## Ribonuclease HII (rnhB), Zymomonas mobilis

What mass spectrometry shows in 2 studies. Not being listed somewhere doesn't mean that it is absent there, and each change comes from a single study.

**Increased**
0.8 M ethanol vs untreated minimal medium, in Zymomonas mobilis ZM4 cultures grown anaerobically: 1.5x (n=3)
0.15 M isobutanol vs untreated minimal medium, in Zymomonas mobilis ZM4 cultures grown anaerobically: 1.6x (n=4)

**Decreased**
aerobic vs anaerobic growth, rich medium, stationary phase, in Zymomonas mobilis ZM4 cells grown in rich medium with glucose: 1.8x (n=3)
100% hydrolysate vs minimal medium, in Zymomonas mobilis ZM4 cultures grown anaerobically: 2.1x (n=3)